**Candida albicans GOR1 (Glyoxylate reductase) [A0A1D8PCW3]**

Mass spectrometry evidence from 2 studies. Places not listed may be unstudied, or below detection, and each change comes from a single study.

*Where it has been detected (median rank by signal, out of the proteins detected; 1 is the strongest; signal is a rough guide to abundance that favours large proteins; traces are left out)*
• cultured cells [#1400 of 3800 (2 studies, 1300 to 1600)]

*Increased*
• 15 min copper stress vs before copper, wild type, in Candida albicans cells: 1.9-fold (n=3)

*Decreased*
• YNB-NAG vs YNB minimal medium, in Candida albicans SC5314 cells: 2.8-fold (n=4)
• Lee medium vs YNB minimal medium, in Candida albicans SC5314 cells: 6.4-fold (n=4)
• Spider medium vs YNB minimal medium, in Candida albicans SC5314 cells: 10-fold (n=4)